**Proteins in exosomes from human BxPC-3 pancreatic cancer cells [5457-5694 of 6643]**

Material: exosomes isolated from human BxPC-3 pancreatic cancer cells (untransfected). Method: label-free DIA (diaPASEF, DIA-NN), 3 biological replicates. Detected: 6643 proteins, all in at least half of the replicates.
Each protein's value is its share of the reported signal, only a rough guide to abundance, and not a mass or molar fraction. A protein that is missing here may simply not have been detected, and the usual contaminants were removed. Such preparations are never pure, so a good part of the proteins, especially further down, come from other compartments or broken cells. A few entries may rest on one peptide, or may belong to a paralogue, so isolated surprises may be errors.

• TGF-beta-activated kinase 1 and MAP3K7-binding protein 2 (TAB2) | 13 ppm
• NADH dehydrogenase [ubiquinone] iron-sulfur protein 4, mitochondrial (NDUFS4) | 13 ppm
• Phosphatidylinositol-3,5-bisphosphate 3-phosphatase MTMR2 (MTMR2) | 13 ppm
• DNA repair endonuclease XPF (ERCC4) | 13 ppm
• Adhesion G protein-coupled receptor A2 (ADGRA2) | 13 ppm
• Probable proline--tRNA ligase, mitochondrial (PARS2) | 13 ppm
• Replication factor C subunit 1 (RFC1) | 13 ppm
• Inner centromere protein (INCENP) | 13 ppm
• Large ribosomal subunit protein bL28m (MRPL28) | 13 ppm
• Cyclin-dependent kinases regulatory subunit 2 (CKS2) | 13 ppm
• NAD-capped RNA hydrolase NUDT12 (NUDT12) | 13 ppm
• Ras-specific guanine nucleotide-releasing factor RalGPS2 (RALGPS2) | 13 ppm
• Zinc finger MYM-type protein 4 (ZMYM4) | 13 ppm
• Serine/threonine-protein kinase tousled-like 2 (TLK2) | 13 ppm
• mRNA decay activator protein ZFP36L2 (ZFP36L2) | 13 ppm
• Long-chain fatty acid transport protein 4 (SLC27A4) | 13 ppm
• Syntaxin-10 (STX10) | 13 ppm
• Dol-P-Man:Man(5)GlcNAc(2)-PP-Dol alpha-1,3-mannosyltransferase (ALG3) | 13 ppm
• Tumor necrosis factor receptor superfamily member 1A (TNFRSF1A) | 13 ppm
• ATP-dependent DNA helicase DDX31 (DDX31) | 13 ppm
• N-alpha-acetyltransferase 40 (NAA40) | 13 ppm
• GDP-D-glucose phosphorylase 1 (GDPGP1) | 13 ppm
• Tripartite motif-containing protein 26 (TRIM26) | 13 ppm
• Large ribosomal subunit protein uL16m (MRPL16) | 13 ppm
• tRNA-dihydrouridine(16/17) synthase [NAD(P)(+)]-like (DUS1L) | 13 ppm
• Glycerophosphodiester phosphodiesterase 1 (GDE1) | 13 ppm
• SWI/SNF-related matrix-associated actin-dependent regulator of chromatin subfamily A-like protein 1 (SMARCAL1) | 13 ppm
• FERM, ARHGEF and pleckstrin domain-containing protein 2 (FARP2) | 13 ppm
• Dual adapter for phosphotyrosine and 3-phosphotyrosine and 3-phosphoinositide (DAPP1) | 13 ppm
• NEDD4-binding protein 1 (N4BP1) | 13 ppm
• Nuclear receptor corepressor 2 (NCOR2) | 13 ppm
• Mitochondrial import inner membrane translocase subunit Tim10 B (TIMM10B) | 13 ppm
• PTB-containing, cubilin and LRP1-interacting protein (PID1) | 13 ppm
• Pro-neuregulin-1, membrane-bound isoform (NRG1) | 13 ppm
• Transmembrane protein 102 (TMEM102) | 13 ppm
• Selenoprotein F (SELENOF) | 13 ppm
• NADH dehydrogenase [ubiquinone] 1 beta subcomplex subunit 7 (NDUFB7) | 13 ppm, seen in 2 of 3
• A disintegrin and metalloproteinase with thrombospondin motifs 1 (ADAMTS1) | 13 ppm
• Coxsackievirus and adenovirus receptor (CXADR) | 13 ppm
• Gamma-taxilin (TXLNG) | 13 ppm
• Adenylate cyclase type 6 (ADCY6) | 13 ppm
• Alpha-1,6-mannosylglycoprotein 6-beta-N-acetylglucosaminyltransferase A (MGAT5) | 13 ppm
• CNK3/IPCEF1 fusion protein (CNK3/IPCEF1) | 13 ppm
• Phosphatidylinositol 3-kinase regulatory subunit beta (PIK3R2) | 13 ppm
• Tyrosine-protein kinase ABL2 (ABL2) | 13 ppm
• Nonsense-mediated mRNA decay factor SMG7 (SMG7) | 13 ppm
• Tetratricopeptide repeat protein 7B (TTC7B) | 13 ppm
• N-acetylgalactosamine-6-sulfatase (GALNS) | 13 ppm
• Uncharacterized protein KIAA0825 (KIAA0825) | 13 ppm, seen in 2 of 3
• Adhesion G protein-coupled receptor L1 (ADGRL1) | 13 ppm
• E3 ubiquitin ligase RNF121 (RNF121) | 13 ppm
• Nesprin-3 (SYNE3) | 13 ppm
• Acyl-coenzyme A diphosphatase NUDT19 (NUDT19) | 13 ppm
• GDP-fucose protein O-fucosyltransferase 2 (POFUT2) | 13 ppm
• Serine hydrolase RBBP9 (RBBP9) | 13 ppm
• UMP-CMP kinase 2, mitochondrial (CMPK2) | 13 ppm
• Gamma-crystallin C (CRYGC) | 13 ppm, seen in 2 of 3
• RUS family member 1 (RUSF1) | 13 ppm
• Diablo IAP-binding mitochondrial protein (DIABLO) | 13 ppm
• Myc-associated zinc finger protein (MAZ) | 13 ppm
• Beta-1,4-galactosyltransferase 3 (B4GALT3) | 13 ppm
• Receptor-interacting serine/threonine-protein kinase 3 (RIPK3) | 13 ppm
• MICOS complex subunit MIC27 (APOOL) | 13 ppm
• Upstream-binding protein 1 (UBP1) | 13 ppm
• Pyruvate carboxylase, mitochondrial (PC) | 13 ppm
• 4-hydroxyphenylpyruvate dioxygenase-like protein (HPDL) | 13 ppm
• Zinc finger protein 787 (ZNF787) | 13 ppm
• UL16-binding protein 3 (ULBP3) | 13 ppm
• Acyl-CoA-binding domain-containing protein 5 (ACBD5) | 13 ppm
• SWI/SNF-related matrix-associated actin-dependent regulator of chromatin subfamily A containing DEAD/H box 1 (SMARCAD1) | 13 ppm
• UbiA prenyltransferase domain-containing protein 1 (UBIAD1) | 13 ppm, seen in 2 of 3
• Sperm-associated antigen 1 (SPAG1) | 13 ppm
• N-acylneuraminate-9-phosphatase (NANP) | 13 ppm
• Acetyl-coenzyme A synthetase 2-like, mitochondrial (ACSS1) | 13 ppm
• Alpha-N-acetylglucosaminidase (NAGLU) | 13 ppm
• Aldo-keto reductase family 1 member D1 (AKR1D1) | 13 ppm
• TELO2-interacting protein 2 (TTI2) | 13 ppm
• Dynamin-3 (DNM3) | 13 ppm
• Tetratricopeptide repeat protein 39C (TTC39C) | 13 ppm
• SLIT-ROBO Rho GTPase-activating protein 1 (SRGAP1) | 13 ppm
• Laminin subunit gamma-2 (LAMC2) | 13 ppm, seen in 2 of 3
• Solute carrier family 23 member 3 (SLC23A3) | 13 ppm, seen in 2 of 3
• Ligand-dependent corepressor (LCOR) | 13 ppm, seen in 2 of 3
• PAX-interacting protein 1 (PAXIP1) | 13 ppm
• Bone morphogenetic protein 1 (BMP1) | 13 ppm
• Ras-related protein Rab-39A (RAB39A) | 13 ppm
• Phytanoyl-CoA dioxygenase, peroxisomal (PHYH) | 13 ppm
• Ras-responsive element-binding protein 1 (RREB1) | 13 ppm
• ER membrane protein complex subunit 2 (EMC2) | 13 ppm
• 5'-nucleotidase domain-containing protein 1 (NT5DC1) | 13 ppm
• Beclin-1 (BECN1) | 13 ppm
• Complex I assembly factor TIMMDC1, mitochondrial (TIMMDC1) | 13 ppm
• Nuclear respiratory factor 1 (NRF1) | 13 ppm
• Arfaptin-2 (ARFIP2) | 13 ppm
• Methyl-CpG-binding protein 2 (MECP2) | 13 ppm
• Uroporphyrinogen-III synthase (Mgu) | 13 ppm
• YLP motif-containing protein 1 (YLPM1) | 13 ppm
• Tripartite motif-containing protein 59 (TRIM59) | 13 ppm
• Zinc finger protein 652 (ZNF652) | 13 ppm
• Transcription factor MafG (MAFG) | 13 ppm
• Synaptotagmin-like protein 4 (SYTL4) | 13 ppm
• Epimerase family protein SDR39U1 (SDR39U1) | 13 ppm
• Polypeptide N-acetylgalactosaminyltransferase 4 (GALNT4) | 13 ppm
• NAD-dependent protein deacylase sirtuin-5, mitochondrial (SIRT5) | 13 ppm, seen in 2 of 3
• Dihydroorotate dehydrogenase (quinone), mitochondrial (DHODH) | 13 ppm
• Dephospho-CoA kinase domain-containing protein (DCAKD) | 12 ppm
• L-fucose kinase (FCSK) | 12 ppm
• 1-phosphatidylinositol 4,5-bisphosphate phosphodiesterase gamma-1 (PLCG1) | 12 ppm
• Protein S100-A13 (S100A13) | 12 ppm
• Protein YIF1B (YIF1B) | 12 ppm
• Palmdelphin (PALMD) | 12 ppm, seen in 2 of 3
• TBC1 domain family member 4 (TBC1D4) | 12 ppm
• SID1 transmembrane family member 2 (SIDT2) | 12 ppm
• Lymphocyte-specific protein 1 (LSP1) | 12 ppm
• Transmembrane protein 11, mitochondrial (TMEM11) | 12 ppm
• Chloride channel CLIC-like protein 1 (CLCC1) | 12 ppm
• Laminin subunit alpha-5 (LAMA5) | 12 ppm
• Synaptojanin-2 (SYNJ2) | 12 ppm
• Carboxyl-terminal PDZ ligand of neuronal nitric oxide synthase protein (NOS1AP) | 12 ppm
• Probable ATP-dependent RNA helicase DDX60 (DDX60) | 12 ppm
• NADH dehydrogenase [ubiquinone] 1 alpha subcomplex subunit 12 (NDUFA12) | 12 ppm
• Cyclin-dependent kinase 2-associated protein 1 (CDK2AP1) | 12 ppm
• Cysteine desulfurase (NFS1) | 12 ppm
• Serine/threonine-protein kinase LMTK2 (LMTK2) | 12 ppm
• Nucleosome-remodeling factor subunit BPTF (BPTF) | 12 ppm
• Nesprin-1 (SYNE1) | 12 ppm
• N-lysine methyltransferase SMYD2 (SMYD2) | 12 ppm
• Syntenin-2 (SDCBP2) | 12 ppm
• Ferric-chelate reductase 1 (FRRS1) | 12 ppm
• E3 ubiquitin-protein ligase RNF14 (RNF14) | 12 ppm
• TP53-regulated inhibitor of apoptosis 1 (TRIAP1) | 12 ppm
• Transgelin (TAGLN) | 12 ppm
• [Pyruvate dehydrogenase [acetyl-transferring]]-phosphatase 1, mitochondrial (PDP1) | 12 ppm
• Golgin subfamily A member 4 (GOLGA4) | 12 ppm
• Meiosis regulator and mRNA stability factor 1 (MARF1) | 12 ppm
• Mitogen-activated protein kinase kinase kinase kinase 3 (MAP4K3) | 12 ppm
• ATP-dependent zinc metalloprotease YME1L1 (YME1L1) | 12 ppm
• Mediator of RNA polymerase II transcription subunit 28 (MED28) | 12 ppm, seen in 2 of 3
• L-2-hydroxyglutarate dehydrogenase, mitochondrial (L2HGDH) | 12 ppm
• E3 ubiquitin-protein ligase UBR1 (UBR1) | 12 ppm
• Mucin-3B (MUC3B) | 12 ppm
• Vesicle transport protein USE1 (USE1) | 12 ppm
• Glycerol-3-phosphate acyltransferase 4 (GPAT4) | 12 ppm
• Cathepsin W (CTSW) | 12 ppm, seen in 2 of 3
• DNA-binding protein Ikaros (IKZF1) | 12 ppm
• Thioredoxin-like protein 4A (TXNL4A) | 12 ppm
• Armadillo-like helical domain-containing protein 3 (ARMH3) | 12 ppm
• Oxidoreductase NAD-binding domain-containing protein 1 (OXNAD1) | 12 ppm, seen in 2 of 3
• DNA-directed RNA polymerase III subunit RPC3 (POLR3C) | 12 ppm
• Next to BRCA1 gene 1 protein (NBR1) | 12 ppm
• CCN family member 1 (CCN1) | 12 ppm
• BRI3-binding protein (BRI3BP) | 12 ppm
• Neuron navigator 1 (NAV1) | 12 ppm, seen in 2 of 3
• Interferon-induced GTP-binding protein Mx2 (MX2) | 12 ppm
• 11-beta-hydroxysteroid dehydrogenase 1 (HSD11B1) | 12 ppm
• Rap guanine nucleotide exchange factor 1 (RAPGEF1) | 12 ppm
• BLOC-1-related complex subunit 7 (BORCS7) | 12 ppm, seen in 2 of 3
• Ribonuclease P protein subunit p20 (POP7) | 12 ppm
• Dual specificity protein kinase CLK3 (CLK3) | 12 ppm
• Protein FAM107B (FAM107B) | 12 ppm
• Cerebellin-2 (CBLN2) | 12 ppm
• Ferrochelatase, mitochondrial (FECH) | 12 ppm
• ER membrane protein complex subunit 6 (EMC6) | 12 ppm, seen in 2 of 3
• Carbohydrate sulfotransferase 3 (CHST3) | 12 ppm
• Delta-1-pyrroline-5-carboxylate dehydrogenase, mitochondrial (ALDH4A1) | 12 ppm
• BRCA1-associated protein (BRAP) | 12 ppm
• Receptor expression-enhancing protein 6 (REEP6) | 12 ppm
• Proteasome inhibitor PI31 subunit (PSMF1) | 12 ppm
• Ribonuclease P protein subunit p40 (RPP40) | 12 ppm
• Probable ATP-dependent RNA helicase DDX28 (DDX28) | 12 ppm
• Serpin B11 (SERPINB11) | 12 ppm, seen in 2 of 3
• Probable thioesterase PNKD (PNKD) | 12 ppm
• Large ribosomal subunit protein uL14m (MRPL14) | 12 ppm
• Small ribosomal subunit protein uS2m (MRPS2) | 12 ppm
• CDP-diacylglycerol--inositol 3-phosphatidyltransferase (CDIPT) | 12 ppm
• Myelin protein zero-like protein 1 (MPZL1) | 12 ppm
• Transmembrane protein 177 (TMEM177) | 12 ppm, seen in 2 of 3
• Opioid growth factor receptor-like protein 1 (OGFRL1) | 12 ppm
• UDP-glucose 4-epimerase (GALE) | 12 ppm
• WD repeat-containing protein 87 (WDR87) | 12 ppm, seen in 2 of 3
• Ubiquinol-cytochrome c reductase complex assembly factor 1 (UQCC1) | 12 ppm, seen in 2 of 3
• Zinc finger protein 148 (ZNF148) | 12 ppm
• Beta-1,4-galactosyltransferase 5 (B4GALT5) | 12 ppm
• Leucine-rich repeat-containing G-protein coupled receptor 4 (LGR4) | 12 ppm, seen in 2 of 3
• Dysbindin (DTNBP1) | 12 ppm
• Probable E3 ubiquitin-protein ligase DTX2 (DTX2) | 12 ppm
• Sentrin-specific protease 3 (SENP3) | 12 ppm
• Large ribosomal subunit protein bL20m (MRPL20) | 12 ppm
• Nocturnin (NOCT) | 12 ppm
• Zinc finger protein-like 1 (ZFPL1) | 12 ppm, seen in 2 of 3
• Transmembrane protein with metallophosphoesterase domain (TMPPE) | 12 ppm
• G protein pathway suppressor 2 (GPS2) | 12 ppm
• Mitochondrial import receptor subunit TOM5 homolog (TOMM5) | 12 ppm
• Ethanolamine kinase 1 (ETNK1) | 12 ppm
• Large ribosomal subunit protein uL4m (MRPL4) | 12 ppm
• G patch domain-containing protein 8 (GPATCH8) | 12 ppm
• Small ribosomal subunit protein bS6m (MRPS6) | 12 ppm
• Protein SCAF11 (SCAF11) | 12 ppm
• Endoplasmic reticulum membrane protein complex subunit 7 (EMC7) | 12 ppm
• Leucine-zipper-like transcriptional regulator 1 (LZTR1) | 12 ppm
• Receptor-type tyrosine-protein phosphatase T (PTPRT) | 12 ppm, seen in 2 of 3
• RAC-beta serine/threonine-protein kinase (AKT2) | 12 ppm
• A-kinase anchor protein 13 (AKAP13) | 12 ppm
• Polyamine-transporting ATPase 13A2 (ATP13A2) | 12 ppm
• Xyloside xylosyltransferase 1 (XXYLT1) | 12 ppm, seen in 2 of 3
• C-X-C motif chemokine 11 (CXCL11) | 12 ppm, seen in 2 of 3
• Guanine nucleotide-binding protein subunit beta-like protein 1 (GNB1L) | 12 ppm
• Histone-lysine N-methyltransferase EHMT2 (EHMT2) | 12 ppm
• E3 ubiquitin-protein ligase TRIM38 (TRIM38) | 12 ppm
• Non-structural maintenance of chromosomes element 4 homolog A (NSMCE4A) | 12 ppm
• NADH-ubiquinone oxidoreductase chain 1 (MT-ND1) | 12 ppm
• RAB7A-interacting MON1-CCZ1 complex subunit 1 (RIMOC1) | 12 ppm
• Serine/threonine-protein kinase RIO3 (RIOK3) | 12 ppm
• Protein CASC3 (CASC3) | 12 ppm
• Esterase OVCA2 (OVCA2) | 12 ppm
• Lysine-specific histone demethylase 2 (KDM1B) | 12 ppm
• Zinc finger protein 658 (ZNF658) | 12 ppm
• UBX domain-containing protein 6 (UBXN6) | 12 ppm
• CD302 antigen (CD302) | 12 ppm
• Transducin-like enhancer protein 1 (TLE1) | 12 ppm
• Ubiquitin specific peptidase 40 (USP40) | 12 ppm
• tRNA-dihydrouridine(20) synthase [NAD(P)+]-like (DUS2) | 12 ppm
• Nucleolar pre-ribosomal-associated protein 1 (URB1) | 12 ppm
• Ephrin type-B receptor 4 (EPHB4) | 12 ppm
• Anosmin-1 (ANOS1) | 12 ppm
• StAR-related lipid transfer protein 7, mitochondrial (STARD7) | 12 ppm
• Small ribosomal subunit protein uS11m (MRPS11) | 12 ppm
• Fructose-bisphosphate aldolase B (ALDOB) | 12 ppm
• Frizzled-6 (FZD6) | 12 ppm
• Zinc finger protein RFP (TRIM27) | 12 ppm
• GTPase IMAP family member 5 (GIMAP5) | 12 ppm
• TBC1 domain family member 8 (TBC1D8) | 12 ppm
• DNA polymerase epsilon catalytic subunit A (POLE) | 12 ppm
• Integrin alpha-E (ITGAE) | 12 ppm
• HAUS augmin-like complex subunit 2 (HAUS2) | 12 ppm
• RCC1 and BTB domain-containing protein 1 (RCBTB1) | 12 ppm
• BCL-6 corepressor (BCOR) | 12 ppm, seen in 2 of 3
• Alpha-1,3-mannosyl-glycoprotein 4-beta-N-acetylglucosaminyltransferase B (MGAT4B) | 11 ppm